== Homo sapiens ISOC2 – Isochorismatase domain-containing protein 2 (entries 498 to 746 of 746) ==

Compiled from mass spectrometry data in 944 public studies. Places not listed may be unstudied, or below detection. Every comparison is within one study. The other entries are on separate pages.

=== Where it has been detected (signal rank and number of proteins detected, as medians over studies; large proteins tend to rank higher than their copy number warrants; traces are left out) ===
- Mast97 cells | #4100 of 8700 (1 study)
- KG-1 cells | #3400 of 6000 (1 study)
- PLB-985 cells | #3400 of 5900 (1 study)
- MDA-MB-231 cells | #3400 of 5900 (11 studies, middle half 2600 to 3900)
- DU145 cells | #3500 of 6200 (2 studies, 2900 to 4100)
- iPSC-derived astrocytes | #3600 of 6800 (4 studies, 900 to 4800)
- OV81.2 cells | #3800 of 7200 (1 study)
- SaOS-2 cells | #3300 of 5400 (2 studies, 2600 to 3900)
- dermal lymphatic endothelial cells | #3000 of 4600 (1 study)
- GP2d cells | #3500 of 6200 (1 study)
- valve interstitial cells | #3900 of 7600 (1 study)
- A549-ACE2 cells (Homo sapiens with Severe acute respiratory syndrome coronavirus 2) | #3300 of 5400 (2 studies, 3000 to 3600)
- NALM-6 cells | #4100 of 8100 (1 study)
- ME-1 cells | #3400 of 5800 (1 study)
- MAST109 cells | #4200 of 8700 (1 study)
- SKM-1 cells | #3500 of 6000 (1 study)
- OCI-AML5 cells | #3500 of 5900 (1 study)
- A1847 cells | #3000 of 4400 (1 study)
- SU.86.86 cells | #4100 of 7900 (1 study)
- A549 cells (Homo sapiens with Severe acute respiratory syndrome coronavirus 2) | #3100 of 4500 (3 studies, 1400 to 3200)
- stem cell-derived islets | #3200 of 4700 (1 study)
- neutrophils | #3300 of 5000 (1 study)
- SUM159PT cells | #3400 of 5500 (3 studies, 2400 to 4800)
- SK-MEL-2 cells | #3800 of 6600 (1 study)
- T-REx-293 cells | #3900 of 7100 (2 studies, 3500 to 4300)
- ERα-CALUX cells | #3200 of 4700 (1 study)
- pericytes (Homo sapiens with Severe acute respiratory syndrome coronavirus 2) | #3800 of 6500 (1 study)
- K029A cells | #3700 of 6300 (1 study)
- pancreatic cancer cells | #3700 of 6300 (3 studies, 2700 to 4800)
- pericytes (Homo sapiens with Human immunodeficiency virus 1 with Severe acute respiratory syndrome coronavirus 2) | #3800 of 6500 (1 study)
- LS1034 cells | #4200 of 7900 (1 study)
- HPAF-II cells | #3300 of 4900 (1 study)
- substantia nigra | #3400 of 5000 (2 studies, 3200 to 3700)
- tumor | #3800 of 6200 (1 study)
- brain microvascular endothelial cells | #3400 of 5100 (2 studies, 3400 to 3500)
- HT-1080 cells | #4000 of 6900 (2 studies, 2000 to 6100)
- hippocampal graft (Homo sapiens with Mus musculus) | #4200 of 7600 (1 study)
- BT-20 cells | #3800 of 6000 (2 studies, 2500 to 5000)
- SW1990 cells | #4100 of 7000 (1 study)
- foreskin fibroblasts | #3800 of 6000 (2 studies, 1800 to 5700)
- fibroblasts (Homo sapiens with human cytomegalovirus) | #3900 of 6600 (1 study)
- HFFF-TERT fibroblasts (Homo sapiens with Human betaherpesvirus 5) | #4100 of 7000 (2 studies, 3900 to 4200)
- EOL-1 cells | #3700 of 5900 (1 study)
- LPS141 cells | #4000 of 6600 (1 study)
- MFM223 and MDA-MB-231 cells | #4100 of 6900 (1 study)
- NCI-H1568 cells | #4200 of 7200 (1 study)
- kidney tubular epithelial cells | #4800 of 9200 (1 study)
- KG-1a cells | #3900 of 6000 (1 study)
- ARPE-19 cells | #4100 of 6600 (2 studies, 2700 to 5400)
- telencephalic organoids | #3900 of 5900 (1 study)
- RC-K8 cells | #4500 of 7800 (1 study)
- iPSC-derived neural cells | #4700 of 8300 (1 study)
- N/TERT-1 keratinocytes | #4300 of 6900 (1 study)
- WM239A cells | #4400 of 7200 (1 study)
- MRC-5 cells (Homo sapiens with Simian adenovirus Y25 with Severe acute respiratory syndrome coronavirus 2) | #4000 of 5900 (1 study)
- SKOV3-IP1 cells | #4200 of 6300 (1 study)
- NCI-H929 cells | #4900 of 8500 (1 study)
- Hep3B2.1-7 cells | #4400 of 6600 (1 study)
- iPSC-derived midbrain progenitor cells | #4400 of 6700 (1 study)
- urothelial cells (Homo sapiens with BK polyomavirus) | #4700 of 7500 (1 study)
- midbrain organoids | #4300 of 6300 (1 study)
- colon cancer cells | #4200 of 6100 (1 study)
- OECM-1 cells | #4400 of 6700 (1 study)
- urothelial cells | #4700 of 7500 (1 study)
- T-ALL cells | #4800 of 7500 (1 study)
- HaCaT cells (Homo sapiens with Human alphaherpesvirus 1) | #4500 of 6600 (1 study)
- synovial membrane | #4600 of 7000 (1 study)
- JJN-3 cells | #5200 of 8400 (1 study)
- SK-MEL-147 cells | #5100 of 8000 (1 study)
- 1321N1 cells | #6200 of 11000 (1 study)
- MEL202 R625G-DEG cells | #5500 of 7900 (1 study)
- iPSC-derived dopaminergic neurons | #5800 of 8800 (1 study)
- embryoid bodies | #6100 of 9500 (1 study)

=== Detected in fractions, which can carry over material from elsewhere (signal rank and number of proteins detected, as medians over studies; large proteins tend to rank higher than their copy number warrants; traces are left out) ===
- K562 cells, mitochondria soluble fraction | #92 of 2200 (1 study)
- SH-SY5Y cells, mitochondria | #210 of 3000 (1 study)
- K562 cells, mitochondria | #250 of 3100 (1 study)
- DOK cells, migrasomes | #240 of 2300 (1 study)
- U2OS cells, mitochondrial membranes | #380 of 3600 (1 study)
- liver, mitochondria | #140 of 480 (1 study)
- HEK293T cells, mitochondria | #450 of 2800 (3 studies, 250 to 520)
- HAP1 cells, mitochondria | #460 of 2700 (1 study)
- liver, low-speed pellet | #550 of 3600 (1 study)
- HEK293 cells, mitochondria | #500 of 2700 (6 studies, 120 to 1400)
- U2OS cells, mitochondria-enriched membranes | #660 of 3900 (1 study)
- angular gyrus, Sarkosyl-soluble fraction | #710 of 4000 (1 study)
- MDA-MB-231 cells, membranes | #860 of 4300 (1 study)
- K562 cells, mitochondria insoluble fraction | #700 of 2700 (1 study)
- engineered vascular tissue, soluble extract | #1400 of 8100 (1 study)
- induced pluripotent stem cells, mitochondria-enriched membranes | #920 of 3300 (1 study)
- engineered vascular tissue, ECM-enriched extract (guanidine) | #1500 of 7800 (1 study)
- HCT116 cells, nucleus | #1100 of 4700 (1 study)
- HEK293F cells, microsomes | #1000 of 3500 (1 study)
- angular gyrus, sarkosyl-insoluble fraction | #1500 of 7500 (1 study)
- PC-3 cells, membranes | #1300 of 4600 (1 study)
- glioblastoma cells, mitochondria-associated membranes | #1800 of 7500 (1 study)
- LAPC-4 cells, extracellular vesicles | #1600 of 5600 (1 study)

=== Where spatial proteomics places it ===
- mitochondrion (UniProt gives cytoplasm and nucleus) | U2OS cells, NCI-H2009 cells, Flp-In 293 cells, MRC-5 cells, fibroblasts, HEK293 cells, SGBS adipocytes, iPSC-CMs, A549 cells

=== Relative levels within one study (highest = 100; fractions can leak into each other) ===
- MDA-MB-157 cells 100, MCF7 cells 47, HCC1419 cells 43, T47D cells 36, down to HCC38 cells 23
- hepatocytes 100, Kupffer cells 4, hepatic stellate cells 4, liver sinusoidal endothelial cells 2
- A-498 cells 100, Caki-2 cells 41, Caki-1 cells 22, ACHN cells 19, down to ECRF24 cells 14
- ML-2 cells 100, HL-60 cells 89, MV4-11 cells 88, UT-7 cells 83, down to MM6 cells 12
- SH-4 cells 100, RPMI-7951 cells 66, SK-MEL-1 cells 63, A375 cells 40, down to SK-MEL-3 cells 23
- Kasumi-10 cells 100, COG-LL-394h cells 88, TANOUE cells 82, MOLT-16 cells 80, down to MOLT-4 cells 25
- COR-L24 cells 100, KYSE-270 cells 70, TT cells 51, SU.86.86 cells 20
- adipocytes 100, white adipose tissue 46, stromal vascular fraction 37
- HepG2 cells 100, SNU-182 cells 55, PLC/PRF/5 cells 42, Hep3B cells 36, down to HuH-6 cells 13
- MCF7 cells 100, K562 cells 76, NCI-H1975 cells 67, Jurkat cells 42, down to BLM cells 11
- PANC-1 cells 100, AsPC-1 cells 66, MIA PaCa-2 cells 33, HPAC cells 31, down to SW1990 cells 17
- HepG2 cells 100, SNU-182 cells 55, PLC/PRF/5 cells 42, Hep3B cells 36, down to PH5CM-LTb1 cells 1
- GIN31 cells 100, astrocytes 70, GIN28 cells 67
- KURAMOCHI cells 100, OVSAHO cells 88, CaOV3 cells 45, A2780 cells 25, down to IGROV1 cells 10
- fractions of neural stem cells: cytosol 100, whole 87, nucleus 28
- fractions of MDA-MB-231 cells: motile vesicles 100, blebbisomes 50, large extracellular vesicles 15, small extracellular vesicles 12

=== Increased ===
- 6 Gy irradiation (48 h) vs untreated, in PBRM1 knockout cells [human 1BR3-hTERT immortalized fibroblasts]: 1.8-fold (n=2)
- 22Rv1 prostate cancer cells vs benign RWPE-1 cells, both in MEM [human 22Rv1 prostate cancer cells vs human RWPE-1 benign prostate epithelial cells]: 1.7-fold (n=3)
- 4 Gy ionizing radiation vs unirradiated, both PRDX6 knockdown [human A549 lung carcinoma cells]: 1.8-fold (n=3)
- Torin vs DMSO [cultured human cells (FamC set)]: 1.4-fold (n=4)
- Torin vs DMSO [cultured human cells (FamB set)]: 1.5-fold (n=4)
- conversion into adipocyte-like cells vs non-converted fibroblasts [normal human dermal fibroblasts cultured in vitro]: 3.3-fold (n=6)
- 120 days of differentiation vs undifferentiated stem cells [human neocortex-derived neuroepithelial stem cell cultures]: 4.2-fold (n=2)
- rosiglitazone vs solvent control [adipocytes differentiated in culture from stromal vascular fraction cells of human subcutaneous adipose tissue]: 3.7-fold (n=7)
- 3D bioreactor vs 2D plate culture, exomeres [conditioned medium of human DiFi colorectal cancer cells]: 7.4-fold (n=3)
- 3D bioreactor vs 2D plate culture, supermeres [conditioned medium of human DiFi colorectal cancer cells]: 7.5-fold (n=3)
- Barrett's esophagus vs normal esophagus [esophageal biopsies from humans]: 2.4-fold (n=5)
- doxycycline-induced EWSR1-FLI1 knockdown vs untreated [human EW-1 Ewing sarcoma cells with doxycycline-inducible EWSR1-FLI1 shRNA]: 1.7-fold (n=3)
- Barth syndrome vs non-failing donors [left ventricular heart tissue of humans]: 1.9-fold (n=13)
- MRPS27 knockout vs wild type [human HEK293 cells]: 1.6-fold (n=4)
- hypoxia (1% O2, 1 week) vs normoxia (21% O2) [human HEK293 wild-type cells]: 1.7-fold (n=3)
- day 12 of HC3X differentiation vs day 0 undifferentiated [human induced pluripotent stem cells undergoing hepatogenic differentiation]: 2.2-fold (n=4)
- day 20 of HC3X differentiation vs day 0 undifferentiated [human induced pluripotent stem cells undergoing hepatogenic differentiation]: 3-fold (n=4)
- narciclasine (24 h) vs DMSO [human HMC3 microglial cells]: 2-fold (n=3)
- Torin2 (24 h) vs DMSO [human HMC3 microglial cells]: 1.9-fold (n=3)
- PHD2 and GSTP1 double knockout vs control [human HT29 colorectal cancer cells]: 1.8-fold (n=3)
- replicative senescent vs proliferative, both ATP-supplemented [NP-40-insoluble fraction of human IMR90 lung fibroblasts]: quantified only in Senescent ATP (n=4)
- serum starvation (0.01% FBS, 1 day) vs complete medium [proliferative early-passage human IMR90 lung fibroblasts]: 1.6-fold (n=3)
- induced hepatocytes vs iPSCs, both control [induced hepatocytes differentiated from human iPSCs in culture vs human induced pluripotent stem cells]: 1.5-fold (n=5)
- day 10 vs day 0 of neuronal differentiation [H9 human embryonic stem cells differentiating into induced neurons by NGN2 induction]: 1.5-fold (n=2)
- day 12 vs day 0 of neuronal differentiation [H9 human embryonic stem cells differentiating into induced neurons by NGN2 induction]: 1.5-fold (n=2)
- CCPG1 loss added to FAM134A/B/C and TEX264 quadruple knockout (quintuple vs quadruple knockout) [day-12 induced neurons derived from human H9 embryonic stem cells]: 1.3-fold (n=3)
- day 7 of neuronal induction vs undifferentiated iPSCs [human iPSC-derived cells carrying doxycycline-inducible NGN2, cultured feeder-free]: 1.7-fold (n=3)
- day 60 vs day 5 of maturation, wild type [human iPSC-derived cardiomyocytes]: 5.1-fold (n=3)
- day 60 vs day 5 of maturation, cTnC D65A mutant [human iPSC-derived cardiomyocytes]: 2.1-fold (n=3)
- passage 0 vs day 17 of differentiation [human induced pluripotent stem cells differentiated into keratinocytes in culture]: 1.9-fold (n=5)
- day 13 of differentiation vs day 0 iPSCs [human Ff-I01 iPSCs differentiated into hepatocyte-like cells in 2D culture]: 1.5-fold (n=3)
- day 17 of differentiation vs day 0 iPSCs [human Ff-I01 iPSCs differentiated into hepatocyte-like cells in 2D culture]: 2.3-fold (n=2)
- day 21 of differentiation vs day 0 iPSCs [human Ff-I01 iPSCs differentiated into hepatocyte-like cells in 2D culture]: 1.8-fold (n=3)
- basal-out suspension culture vs Matrigel culture, both in differentiation medium for 6 days [human jejunal enteroids derived from adult stem cells]: 2.5-fold (n=4)
- activation for 6 h vs unstimulated [human Jurkat T cells]: 1.7-fold (n=3)
- activation for 18 h vs unstimulated [human Jurkat T cells]: 1.5-fold (n=3)
- differentiation day 3 (72 h) vs proliferating myoblasts (day -1) [immortalized human KM155C25 skeletal muscle satellite cells]: 1.3-fold (n=3)
- differentiation day 4 (96 h) vs proliferating myoblasts (day -1) [immortalized human KM155C25 skeletal muscle satellite cells]: 1.5-fold (n=3)
- hepatocellular carcinoma vs intrahepatic cholangiocarcinoma on normal liver [fresh-frozen tumour tissue from patients with liver or bile duct cancers]: 5.3-fold (n=6)
- LNCaP prostate cancer cells vs benign RWPE-1 cells, both in MEM [human LNCaP prostate cancer cells vs human RWPE-1 benign prostate epithelial cells]: 2.4-fold (n=3)
- IFNγ (250 U/ml, 48 h) vs untreated [human MD55A3 melanoma cells]: 3-fold (n=2)
- CD44 siRNA knockdown vs control [human MDA-MB-231 breast cancer cells]: 1.4-fold (n=3)
- E14 (1 µM, 18 h) vs DMSO [human MM.1S multiple myeloma cells]: 1.9-fold (n=4)
- day 10 vs day 1 of differentiation, without IGF1 [primary human myotubes differentiated in culture from skeletal muscle myoblasts in serum-free medium]: 1.6-fold (n=4)
- day 10 vs day 1 of differentiation, with IGF1 [primary human myotubes differentiated in culture from skeletal muscle myoblasts in serum-free medium]: 2.7-fold (n=4)
- DOT1L inhibitor plus EZH2 inhibitor vs DMSO [human OCI-Ly8 diffuse large B cell lymphoma cells]: 1.5-fold (n=4)
- doxycycline-induced CDS2 knockout vs DMSO vehicle [human OMM2.5 uveal melanoma cells expressing Cas9 with a doxycycline-inducible CDS2 sgRNA]: 1.5-fold (n=3)
- RMC-7977 (24 h) vs DMSO [human PANC-1 pancreatic cancer cells]: 1.6-fold (n=3)
- RMC-7977 (168 h) vs DMSO [human PANC-1 pancreatic cancer cells]: 2-fold (n=3)
- day 59 duct-like organoids vs day 13 pancreatic progenitors [pancreatic cells differentiated in vitro from human embryonic stem cell line HUES8]: 2.3-fold (n=3)
- 5 uM brequinar (24 h) vs DMSO [human PaTu-8988T pancreatic cancer cells]: 1.7-fold (n=3)
- ZNF217 knockout vs wild type [human RC-K8 lymphoma cell clones]: 1.4-fold (n=4)
- palbociclib 6 days vs 2 days [human RPE1 cells arrested in G1 with palbociclib]: 1.4-fold (n=3)
- retinoic acid in 10% FBS for 6 days vs undifferentiated [human SH-SY5Y neuroblastoma cells]: 3.2-fold (n=3)
- retinoic acid then retinoic acid plus TPA in 10% FBS for 6 days vs undifferentiated [human SH-SY5Y neuroblastoma cells]: 1.7-fold (n=3)
- EZH2 inhibitor vs DMSO [human SU-DHL-6 diffuse large B cell lymphoma cells]: 1.5-fold (n=4)
- FB23-2 (8 µM, 24 h) vs DMSO [patient-derived SU-DIPGXIII diffuse midline glioma cells]: 1.7-fold (n=3)
- hypoxia vs normoxia, both at pH 6.4 [human SW1222 colorectal cancer cells]: 1.6-fold (n=3)
- oxaliplatin vs untreated, both with scramble siRNA [human SW620 colorectal cancer cells]: 2-fold (n=3)
- oxaliplatin vs untreated, both with OGT knockdown [human SW620 colorectal cancer cells]: 2-fold (n=3)
- early-onset Alzheimer's disease vs age-matched cognitively unimpaired younger controls [post-mortem middle temporal lobe grey matter from human donors]: 1.8-fold (n=11)
- Semliki Forest virus infection vs mock [human THP-1 cells]: 1.7-fold (n=4)
- PMA-differentiated M0 macrophages vs undifferentiated THP-1 monocytes [PMA-differentiated human THP-1 macrophages vs human THP-1 cells]: 2.9-fold (n=3)
- IFN-γ (24 h) vs untreated control at 24 h [human U-2 OS osteosarcoma cells]: 2.1-fold (n=3)
- DON vs untreated [human U937 promonocytic cells]: 1.4-fold (n=3)
- DON plus prostratin vs untreated [human U937 promonocytic cells]: 1.4-fold (n=3)
- stage T1 grade 2-3 vs stage Ta grade 1 tumours [urothelial bladder cancer tissue from patients]: 5.6-fold (n=6)
- stage T2-T3 grade 3 vs stage Ta grade 1 tumours [urothelial bladder cancer tissue from patients]: 5.6-fold (n=6)

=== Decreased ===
- SARS-CoV-2 infection vs mock [primary human brain astrocytes cultured from healthy cortical tissue]: 1.3-fold (n=3)
- HIV-1 and SARS-CoV-2 co-infection vs mock [primary human brain astrocytes cultured from healthy cortical tissue]: 1.3-fold (n=3)
- 3D culture vs 2D culture [human C3A hepatocellular carcinoma cells]: 1.5-fold (n=3)
- hESC-macrophage engraftment vs no macrophages, day 14 [engineered cardiac microtissues from human embryonic stem cell-derived cardiomyocytes and fibroblasts]: 1.8-fold (n=9)
- colorectal cancer vs adenoma [colorectal carcinoma tissue vs colorectal adenoma tissue]: 1.6-fold (n=30)
- WEHI-092 (10 µM, 6 h) vs DMSO [human DLD-1 colorectal cancer cells]: 1.5-fold (n=5)
- WEHI-092 (6 h) vs DMSO [human DLD-1 colorectal adenocarcinoma cells]: 1.5-fold (n=5)
- 5 µM FRB44 vs untreated [patient-derived GNS166 glioma stem cells cultured as adherent neural stem cell cultures]: 2.3-fold (n=4)
- BRG1 knockout after 8 months vs early time point [human HCT116 colorectal cancer cells]: 1.3-fold (n=2)
- indisulam (24 h) vs DMSO [human HCT116 cells]: 2.2-fold (n=6)
- ATP5MG-tFT vs ILE-Deg-tFT expression [human HEK293 Flp-In T-REx cells]: 1.8-fold (n=4)
- COX6B1 knockout vs wild type [human HEK293 cells]: 1.6-fold (n=3)
- MLN4924 (2 µM, 24 h) vs DMSO [human HEK293T cells]: 1.6-fold (n=3)
- chronic heat stress 39 °C for 4 days vs 37 °C, Hsp90α knockout [human HEK293T cells]: 1.5-fold (n=3)
- HNF4A DNA-binding domain deletion vs wild type, at day 9 [hepatic progenitor cells (day 9 of differentiation) derived from human embryonic stem cells]: 1.7-fold (n=4)
- HNF4A DNA-binding domain deletion vs wild type, at day 16 [immature hepatocytes (day 16 of differentiation) derived from human embryonic stem cells]: 2.2-fold (n=4)
- 50 µM mitragynine (24 h) vs DMSO vehicle [human HT-29 colorectal adenocarcinoma cells]: 1.6-fold (n=5)
- Crohn's disease vs healthy control [intestinal biopsies (ileum or colon) from newly diagnosed, treatment-naive patients and healthy controls]: 1.8-fold (n=67)
- day 7 of neuronal differentiation vs undifferentiated iPSCs [human KOLF2.1J iPSCs differentiated into neurons in culture]: 2.4-fold (n=5)
- day 21 of neuronal differentiation vs undifferentiated iPSCs [human KOLF2.1J iPSCs differentiated into neurons in culture]: 1.5-fold (n=5)
- day 28 of neuronal differentiation vs undifferentiated iPSCs [human KOLF2.1J iPSCs differentiated into neurons in culture]: 2.1-fold (n=5)
- day 1 vs day 0 of doxycycline-induced NGN3 differentiation [human NGN3-inducible iPSC-derived neurons (NGN3m line) differentiated in culture]: quantified only in Day 0 (n=3)
- polyomavirus BK nephropathy vs stable graft function control [formalin-fixed paraffin-embedded kidney transplant biopsies from patients]: 6.8-fold (n=5, technical repeats)
- hepatocellular carcinoma tumor vs adjacent non-tumor tissue [liver tissue from patients with hepatocellular carcinoma]: 2-fold (n=124)
- severe alcohol-related hepatitis vs healthy liver [RIPA-soluble protein fraction of human liver tissue]: 1.8-fold (n=11)
- TGF-β1 (10 days) vs untreated [human MCF10A cells]: 1.3-fold (n=2)
- TR-57 (150 nM, 48 h) vs DMSO vehicle [human MDA-MB-231 triple-negative breast cancer cells]: 2.7-fold (n=11)
- pancreatic ductal adenocarcinoma vs normal [formalin-fixed paraffin-embedded pancreas tissue from people]: 1.6-fold (n=9)
- STAU1 knockdown vs control [human RD embryonal rhabdomyosarcoma cells]: 1.7-fold (n=3)
- 48 h after enzymatic dissociation vs undissociated monolayer [human induced pluripotent stem cell-derived retinal pigment epithelium monolayers]: 1.3-fold (n=3)
- enlarged cells vs contact-inhibited cells, both in palbociclib for 6 days [human RPE1 cells arrested in G1 with palbociclib]: 1.3-fold (n=3)
- differentiated vs undifferentiated, wild type [human SH-SY5Y neuroblastoma cells]: 1.9-fold (n=3)
- MPP8 knockout vs non-targeting control [human SK-N-BE2 neuroblastoma cells expressing Cas9]: 1.8-fold (n=3)
- MZ1-resistant vs parental [human SUM159 breast cancer cells]: 4.9-fold (n=4)

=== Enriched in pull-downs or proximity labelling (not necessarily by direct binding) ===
- UXT BioID vs EGFP BioID, with FBS [streptavidin pull-downs of BioID-labelled proteins from human Flp-In T-REx 293 cells]: quantified only in UXT FBS (n=3)
- UXT BioID vs EGFP BioID, starvation [streptavidin pull-downs of BioID-labelled proteins from human Flp-In T-REx 293 cells]: quantified only in UXT starved (n=3)
- miniTurbo-NEDD4-1 proximity labeling vs miniTurbo alone [streptavidin pull-downs of biotinylated proteins from human T-REx Flp-In HEK293 cells expressing Flag-miniTurbo]: 3.8-fold (n=2)
- GPER1-APEX2 proximity labelling vs APEX2-NES control [streptavidin pull-downs of biotinylated proteins from human HEK293T cells transiently expressing APEX2 fusion proteins]: 3.4-fold (n=3)
- PRICKLE2 miniTurboID vs miniTurboID alone [streptavidin pull-downs of biotinylated proteins from human HEK293 T-REx cells expressing miniTurboID-V5]: 5.9-fold (n=5)
- PRICKLE3 miniTurboID vs miniTurboID alone [streptavidin pull-downs of biotinylated proteins from human HEK293 T-REx cells expressing miniTurboID-V5]: 4.5-fold (n=5)
- 3D spheres enriched for cancer stem cells vs adherent 2D culture [primary high-grade serous ovarian cancer cells derived from patient ascites and cultured ex vivo]: 2-fold (n=10)
- Env BioID vs negative control [BioID proximity-labelled proteins from human T-REx HEK293 cells]: 17-fold (n=4)
- NS2A BioID vs negative control [BioID proximity-labelled proteins from human T-REx HEK293 cells]: 32-fold (n=3)
- NS2B BioID vs negative control [BioID proximity-labelled proteins from human T-REx HEK293 cells]: 26-fold (n=4)
- NS4A BioID vs negative control [BioID proximity-labelled proteins from human T-REx HEK293 cells]: 14-fold (n=4); this study has 3 more such comparisons
- GFP-VPS4a pull-down vs GFP control pull-down [anti-GFP pull-downs from human U2OS cells]: quantified only in VPS4a bait (n=3)

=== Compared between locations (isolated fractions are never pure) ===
- primary adipocytes vs stromal vascular fraction [Homo sapiens]: 2.6-fold higher (n=7)
- density fraction 4 (endo-lysosomal-enriched EVs) vs fraction 1 (plasma membrane-enriched EVs) [extracellular vesicles isolated by density gradient from postmortem brain tissue of individuals with Alzheimer's disease]: 1.9-fold lower (n=8)
- density fraction 7 (mitochondria-enriched EVs) vs fraction 4 (endo-lysosomal-enriched EVs) [extracellular vesicles isolated by density gradient from postmortem brain tissue of individuals with Alzheimer's disease]: 2.6-fold higher (n=8)
- membrane/organelle fraction vs cytosol, resting cells [Homo sapiens CD4+ T cells]: 8-fold higher (n=3)
- fibroblastic foci vs IPF alveoli [laser-capture microdissected formalin-fixed lung tissue from humans]: 1.9-fold lower (n=12)
- hepatic stellate cells vs hepatocytes [Homo sapiens]: 22-fold lower (n=3)
- HepG2 cells vs PH5CH hepatocytes [Homo sapiens]: 5.4-fold higher (n=3)
- Huh-7 Lunet hepatoma cells vs HEK293 cells [Homo sapiens]: 1.8-fold higher (n=4)
- KURAMOCHI vs NIHOVCAR3 cells [Homo sapiens]: 4.7-fold higher (n=6)
- KURAMOCHI vs CAOV3 cells [Homo sapiens]: 2.2-fold higher (n=6)
- CD44-negative GLAST-negative oligodendrocyte-like cells vs CD44-positive GLAST-positive astrocyte-like cells [sorted cells of the IDH1-mutant astrocytoma-derived line LGG275 after growth factor withdrawal]: 1.6-fold lower (n=3)
- liver sinusoidal endothelial cells vs hepatocytes [Homo sapiens]: 39-fold lower (n=3)
- blood vessels vs alveoli [laser-microdissected formalin-fixed paraffin-embedded lung sections from people with idiopathic pulmonary fibrosis]: 10-fold higher (n=3)
- MCF-7 vs HEK293 cells [Homo sapiens]: 5.4-fold higher (n=3)
- MoVes vs small EVs [extracellular vesicles from human MDA-MB-231 breast cancer cells]: 8.7-fold higher (n=3)
- nucleus vs whole cell input [human neural stem cells]: 3.1-fold lower (n=4)
- nucleus vs cytosol [human neural stem cells]: 3.6-fold lower (n=4)
- ductal organoids vs exocrine tissue [Homo sapiens]: 3-fold lower (n=2)
- regulatory T cells vs conventional CD4+ T cells [Homo sapiens]: 1.7-fold lower (n=3)
- SCC-25 cells vs HSC-6 cells [Homo sapiens]: 2.7-fold higher (n=3)

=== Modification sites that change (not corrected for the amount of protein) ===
- S202 phosphorylation (Q96AB3): vvDD-IL2 vaccinia virus infection vs mock [human PANC-1 pancreatic carcinoma cells]: 1.4-fold higher (n=4)
- S202 phosphorylation (Q96AB3): copanlisib plus subasumstat (24 h) vs vehicle control (24 h) [human pancreatic ductal adenocarcinoma cells]: 2.1-fold higher (n=3)